**Proteome of the patient-derived human DIPG cell culture SU-DIPG27 [1-236 of 2604]**

SU-DIPG27 is a cell culture derived from a diffuse intrinsic pontine glioma (DIPG), an aggressive childhood brainstem tumour. The cells were grown in serum-free tumour stem medium containing EGF, FGF and PDGF, which maintains them as stem-like cells. Proteins were measured by label-free mass spectrometry in lysate that had first been depleted of peptide–HLA complexes by immunoaffinity capture.

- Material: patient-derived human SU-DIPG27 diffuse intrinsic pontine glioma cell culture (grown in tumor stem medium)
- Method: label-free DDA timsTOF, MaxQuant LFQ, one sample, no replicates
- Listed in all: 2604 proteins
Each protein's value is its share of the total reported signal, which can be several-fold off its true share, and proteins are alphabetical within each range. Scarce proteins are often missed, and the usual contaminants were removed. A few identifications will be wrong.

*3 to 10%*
H2AC14/H2AC12/H2AC11/… (Histone H2A type 1-J) [Q99878]; H2BC9/H2BC18/H2BC14/… (Histone H2B type 1-H) [Q93079].

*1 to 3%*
ACTG1 (Actin, cytoplasmic 2) [P63261]; GAPDH (Glyceraldehyde-3-phosphate dehydrogenase) [P04406]; H3-3A (Histone H3.3) [P84243]; H4C1 (Histone H4) [P62805]; MIF (Macrophage migration inhibitory factor) [P14174]; RAN (GTP-binding nuclear protein Ran) [P62826]; TUBA1A (Tubulin alpha-1A chain) [Q71U36]; TUBB2B (Tubulin beta-2B chain) [Q9BVA1]; TUBB4B (Tubulin beta-4B chain) [P68371].

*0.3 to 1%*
ATP5F1B (ATP synthase F(1) complex subunit beta, mitochondrial) [P06576]; CANX (Calnexin) [P27824]; EEF1A1/EEF1A1P5 (Elongation factor 1-alpha 1) [P68104]; ENO1 (Alpha-enolase) [P06733]; H1-4 (Histone H1.4) [P10412]; H2AC21 (Histone H2A type 2-B) [Q8IUE6]; H2AC6 (Histone H2A type 1-C) [Q93077]; H2AZ2/H2AZ1 (Histone H2A.V) [Q71UI9]; H2BC17/H2BC21/H2BC3 (Histone H2B type 1-O) [P23527]; H3C15 (Histone H3.2) [Q71DI3]; HNRNPA1/HNRNPA1L2 (Heterogeneous nuclear ribonucleoprotein A1) [P09651]; HNRNPA2B1 (Heterogeneous nuclear ribonucleoproteins A2/B1) [P22626]; HNRNPC (Heterogeneous nuclear ribonucleoproteins C1/C2) [P07910]; HNRNPD (Heterogeneous nuclear ribonucleoprotein D0) [Q14103]; HNRNPK (Heterogeneous nuclear ribonucleoprotein K) [P61978]; HNRNPU (Heterogeneous nuclear ribonucleoprotein U) [Q00839]; HSPA8 (Heat shock cognate 71 kDa protein) [P11142]; MDH2 (Malate dehydrogenase, mitochondrial) [P40926]; MRTO4 (mRNA turnover protein 4 homolog) [Q9UKD2]; NPM1 (Nucleophosmin) [P06748]; PPIA (Peptidyl-prolyl cis-trans isomerase A) [P62937]; RPS27A (Ubiquitin-ribosomal protein eS31 fusion protein) [P62979]; SLC25A6 (ADP/ATP translocase 3) [P12236]; SRSF3 (Serine/arginine-rich splicing factor 3) [P84103]; TPI1 (Triosephosphate isomerase) [P60174].
TUBB (Tubulin beta chain) [P07437]; VIM (Vimentin) [P08670].

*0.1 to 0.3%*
ACAT1 (Acetyl-CoA acetyltransferase, mitochondrial) [P24752]; ALDH3A2 (Aldehyde dehydrogenase family 3 member A2) [P51648]; ALDOA (Fructose-bisphosphate aldolase A) [P04075]; ALYREF (THO complex subunit 4) [Q86V81]; ANXA5 (Annexin A5) [P08758]; ATP5F1A (ATP synthase F(1) complex subunit alpha, mitochondrial) [P25705]; ATP5F1C (ATP synthase F(1) complex subunit gamma, mitochondrial) [P36542]; ATP5MF (ATP synthase F(0) complex subunit f, mitochondrial) [P56134]; ATP5MG (ATP synthase F(0) complex subunit g, mitochondrial) [O75964]; ATP5PD (ATP synthase peripheral stalk subunit d, mitochondrial) [O75947]; ATP5PO (ATP synthase peripheral stalk subunit OSCP, mitochondrial) [P48047]; CFL1 (Cofilin-1) [P23528]; CKB (Creatine kinase B-type) [P12277]; CS (Citrate synthase, mitochondrial) [O75390]; CSE1L (Exportin-2) [P55060]; CYB5R3 (NADH-cytochrome b5 reductase 3) [P00387].
DBI (Acyl-CoA-binding protein) [P07108]; DDX17 (Probable ATP-dependent RNA helicase DDX17) [Q92841]; DDX39B (Spliceosome RNA helicase DDX39B) [Q13838]; DHX9 (ATP-dependent RNA helicase A) [Q08211]; EEF1G (Elongation factor 1-gamma) [P26641]; EEF2 (Elongation factor 2) [P13639]; ERH (Enhancer of rudimentary homolog) [P84090]; FTO (Alpha-ketoglutarate-dependent dioxygenase FTO) [Q9C0B1]; FUS (RNA-binding protein FUS) [P35637]; GANAB (Neutral alpha-glucosidase AB) [Q14697]; GSTP1 (Glutathione S-transferase P) [P09211]; H1-5 (Histone H1.5) [P16401]; H2AC18 (Histone H2A type 2-A) [Q6FI13]; HADH (Hydroxyacyl-coenzyme A dehydrogenase, mitochondrial) [Q16836]; HINT1 (Adenosine 5'-monophosphoramidase HINT1) [P49773]; HMGB1 (High mobility group protein B1) [P09429].
HMGB2 (High mobility group protein B2) [P26583]; HNRNPA0 (Heterogeneous nuclear ribonucleoprotein A0) [Q13151]; HNRNPAB (Heterogeneous nuclear ribonucleoprotein A/B) [Q99729]; HNRNPH1 (Heterogeneous nuclear ribonucleoprotein H) [P31943]; HNRNPH3 (Heterogeneous nuclear ribonucleoprotein H3) [P31942]; HNRNPL (Heterogeneous nuclear ribonucleoprotein L) [P14866]; HNRNPM (Heterogeneous nuclear ribonucleoprotein M) [P52272]; HNRNPR (Heterogeneous nuclear ribonucleoprotein R) [O43390]; HP1BP3 (Heterochromatin protein 1-binding protein 3) [Q5SSJ5]; HSP90AA1 (Heat shock protein HSP 90-alpha) [P07900]; HSP90AB1 (Heat shock protein HSP 90-beta) [P08238]; HSP90AB2P (Putative heat shock protein HSP 90-beta 2) [Q58FF8]; HSP90B1 (Endoplasmin) [P14625]; HSPA5 (Endoplasmic reticulum chaperone BiP) [P11021]; HSPA9 (Stress-70 protein, mitochondrial) [P38646]; HSPD1 (60 kDa heat shock protein, mitochondrial) [P10809].
HSPE1 (10 kDa heat shock protein, mitochondrial) [P61604]; IDH2 (Isocitrate dehydrogenase [NADP], mitochondrial) [P48735]; KHSRP (Far upstream element-binding protein 2) [Q92945]; LDHA (L-lactate dehydrogenase A chain) [P00338]; LDHB (L-lactate dehydrogenase B chain) [P07195]; MACROH2A1 (Core histone macro-H2A.1) [O75367]; MATR3 (Matrin-3) [P43243]; NAP1L1 (Nucleosome assembly protein 1-like 1) [P55209]; NCL (Nucleolin) [P19338]; NIPSNAP1 (Protein NipSnap homolog 1) [Q9BPW8]; NME1 (Nucleoside diphosphate kinase A) [P15531]; NME2/NME2P1 (Nucleoside diphosphate kinase B) [P22392]; NONO (Non-POU domain-containing octamer-binding protein) [Q15233]; P4HB (Protein disulfide-isomerase) [P07237]; PAK5 (Serine/threonine-protein kinase PAK 5) [Q9P286]; PARP1 (Poly [ADP-ribose] polymerase 1) [P09874].
PDIA3 (Protein disulfide-isomerase A3) [P30101]; PDIA6 (Protein disulfide-isomerase A6) [Q15084]; PEBP1 (Phosphatidylethanolamine-binding protein 1) [P30086]; PFN1 (Profilin-1) [P07737]; PGK1 (Phosphoglycerate kinase 1) [P00558]; PGRMC1 (Membrane-associated progesterone receptor component 1) [O00264]; PHB1 (Prohibitin 1) [P35232]; PHB2 (Prohibitin-2) [Q99623]; PHGDH (D-3-phosphoglycerate dehydrogenase) [O43175]; PKM (Pyruvate kinase PKM) [P14618]; PPIB (Peptidyl-prolyl cis-trans isomerase B) [P23284]; PRDX1 (Peroxiredoxin-1) [Q06830]; PRDX2 (Peroxiredoxin-2) [P32119]; PRP4K (Serine/threonine-protein kinase PRP4 homolog) [Q13523]; PSIP1 (PC4 and SFRS1-interacting protein) [O75475]; RALY (RNA-binding protein Raly) [Q9UKM9].
RBBP4 (Histone-binding protein RBBP4) [Q09028]; RBMX (RNA-binding motif protein, X chromosome) [P38159]; RPL17 (Large ribosomal subunit protein uL22) [P18621]; RPL23A (Large ribosomal subunit protein uL23) [P62750]; RPL24 (Large ribosomal subunit protein eL24) [P83731]; RPL26 (Large ribosomal subunit protein uL24) [P61254]; RPL3 (Large ribosomal subunit protein uL3) [P39023]; RPL38 (Large ribosomal subunit protein eL38) [P63173]; RPL4 (Large ribosomal subunit protein uL4) [P36578]; RPL6 (Large ribosomal subunit protein eL6) [Q02878]; RPL7 (Large ribosomal subunit protein uL30) [P18124]; RPL7A (Large ribosomal subunit protein eL8) [P62424]; RPS10 (Small ribosomal subunit protein eS10) [P46783]; RPS16 (Small ribosomal subunit protein uS9) [P62249]; RPS17 (Small ribosomal subunit protein eS17) [P08708]; RPS18 (Small ribosomal subunit protein uS13) [P62269].
RPS29 (Small ribosomal subunit protein uS14) [P62273]; RPS4X (Small ribosomal subunit protein eS4, X isoform) [P62701]; RPS7 (Small ribosomal subunit protein eS7) [P62081]; RPSA (Small ribosomal subunit protein uS2) [P08865]; SET/SETSIP (Protein SET) [Q01105]; SFPQ (Splicing factor, proline- and glutamine-rich) [P23246]; SHMT2 (Serine hydroxymethyltransferase, mitochondrial) [P34897]; SLC15A2 (Solute carrier family 15 member 2) [Q16348]; SLC25A3 (Solute carrier family 25 member 3) [Q00325]; SNRPD3 (Small nuclear ribonucleoprotein Sm D3) [P62318]; SNRPE (Small nuclear ribonucleoprotein E) [P62304]; SRSF1 (Serine/arginine-rich splicing factor 1) [Q07955]; SRSF10 (Serine/arginine-rich splicing factor 10) [O75494]; SRSF2 (Serine/arginine-rich splicing factor 2) [Q01130]; SRSF7 (Serine/arginine-rich splicing factor 7) [Q16629]; SRSF9 (Serine/arginine-rich splicing factor 9) [Q13242].
STMN1 (Stathmin) [P16949]; TKT (Transketolase) [P29401]; TMPO (Lamina-associated polypeptide 2, isoforms beta/gamma) [P42167]; TUBA1B (Tubulin alpha-1B chain) [P68363]; TUBB2A (Tubulin beta-2A chain) [Q13885]; TUBB3 (Tubulin beta-3 chain) [Q13509]; TXN (Thioredoxin) [P10599]; UBA1 (Ubiquitin-like modifier-activating enzyme 1) [P22314]; UCHL1 (Ubiquitin carboxyl-terminal hydrolase isozyme L1) [P09936]; VDAC1 (Non-selective voltage-gated ion channel VDAC1) [P21796]; VNN1 (Pantetheinase) [O95497]; XRCC6 (X-ray repair cross-complementing protein 6) [P12956]; YWHAE (14-3-3 protein epsilon) [P62258].

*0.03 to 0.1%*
ACTN4 (Alpha-actinin-4) [O43707]; AKR1A1 (Aldo-keto reductase family 1 member A1) [P14550]; ANP32B (Acidic leucine-rich nuclear phosphoprotein 32 family member B) [Q92688]; ARPC3 (Actin-related protein 2/3 complex subunit 3) [O15145]; CBX3 (Chromobox protein homolog 3) [Q13185]; CLTC (Clathrin heavy chain 1) [Q00610]; CYCS (Cytochrome c) [P99999]; DDX5 (Probable ATP-dependent RNA helicase DDX5) [P17844]; DLD (Dihydrolipoyl dehydrogenase, mitochondrial) [P09622]; EIF4A1 (Eukaryotic initiation factor 4A-I) [P60842]; EIF5A/EIF5AL1 (Eukaryotic translation initiation factor 5A-1) [P63241]; ELAVL1 (ELAV-like protein 1) [Q15717]; ERP29 (Endoplasmic reticulum resident protein 29) [P30040]; EWSR1 (RNA-binding protein EWS) [Q01844]; FEN1 (Flap endonuclease 1) [P39748]; FKBP4 (Peptidyl-prolyl cis-trans isomerase FKBP4) [Q02790]; FN1 (Fibronectin) [P02751]; GDI2 (Rab GDP dissociation inhibitor beta) [P50395]; GOT2 (Aspartate aminotransferase, mitochondrial) [P00505]; GPI (Glucose-6-phosphate isomerase) [P06744]; HDGF (Hepatoma-derived growth factor) [P51858]; HNRNPDL (Heterogeneous nuclear ribonucleoprotein D-like) [O14979]; ILF2 (Interleukin enhancer-binding factor 2) [Q12905]; ILF3 (Interleukin enhancer-binding factor 3) [Q12906]; LMNB1 (Lamin-B1) [P20700]; LRRC59 (Leucine-rich repeat-containing protein 59) [Q96AG4]; MSN (Moesin) [P26038]; MYL6 (Myosin light polypeptide 6) [P60660]; NUDT21 (Cleavage and polyadenylation specificity factor subunit 5) [O43809]; PA2G4 (Proliferation-associated protein 2G4) [Q9UQ80].
PCBP1 (Poly(rC)-binding protein 1) [Q15365]; PCBP2 (Poly(rC)-binding protein 2) [Q15366]; PGAM1 (Phosphoglycerate mutase 1) [P18669]; PPA1 (Inorganic pyrophosphatase) [Q15181]; PPM1G (Protein phosphatase 1G) [O15355]; PRDX6 (Peroxiredoxin-6) [P30041]; PRKCSH (Glucosidase 2 subunit beta) [P14314]; PTBP1 (Polypyrimidine tract-binding protein 1) [P26599]; RBP4 (Retinol-binding protein 4) [P02753]; RCC2 (Protein RCC2) [Q9P258]; RPL10A (Large ribosomal subunit protein uL1) [P62906]; RPL11 (Large ribosomal subunit protein uL5) [P62913]; RPL13 (Large ribosomal subunit protein eL13) [P26373]; RPL14 (Large ribosomal subunit protein eL14) [P50914]; RPL18 (Large ribosomal subunit protein eL18) [Q07020]; RPL18A (Large ribosomal subunit protein eL20) [Q02543]; RPL21 (Large ribosomal subunit protein eL21) [P46778]; RPL27 (Large ribosomal subunit protein eL27) [P61353]; RPL27A (Large ribosomal subunit protein uL15) [P46776]; RPL32 (Large ribosomal subunit protein eL32) [P62910]; RPL35 (Large ribosomal subunit protein uL29) [P42766]; RPL36 (Large ribosomal subunit protein eL36) [Q9Y3U8]; RPL5 (Large ribosomal subunit protein uL18) [P46777]; RPL8 (Large ribosomal subunit protein uL2) [P62917]; RPLP2 (Large ribosomal subunit protein P2) [P05387]; RPS13 (Small ribosomal subunit protein uS15) [P62277]; RPS15A (Small ribosomal subunit protein uS8) [P62244]; RPS19 (Small ribosomal subunit protein eS19) [P39019]; RPS26/RPS26P11 (Small ribosomal subunit protein eS26) [P62854]; RPS3A (Small ribosomal subunit protein eS1) [P61247].
S100B (Protein S100-B) [P04271]; SF1 (Splicing factor 1) [Q15637]; SNRPN/SNRPB (Small nuclear ribonucleoprotein-associated protein N) [P63162]; SRP9 (Signal recognition particle 9 kDa protein) [P49458]; SSRP1 (FACT complex subunit SSRP1) [Q08945]; STIP1 (Stress-induced-phosphoprotein 1) [P31948]; TAGLN2 (Transgelin-2) [P37802]; TRA2B (Transformer-2 protein homolog beta) [P62995]; TRIM28 (Transcription intermediary factor 1-beta) [Q13263]; UGDH (UDP-glucose 6-dehydrogenase) [O60701]; VCP (Transitional endoplasmic reticulum ATPase) [P55072]; VGF (Neurosecretory protein VGF) [O15240]; XRCC5 (X-ray repair cross-complementing protein 5) [P13010].

Core histones and linker histone H1 dominate the top of the list, with many hnRNPs and splicing factors such as SRSF3, giving a strongly nuclear and RNA-processing profile. Nucleophosmin and MRTO4 point to active ribosome biogenesis in these proliferating cells.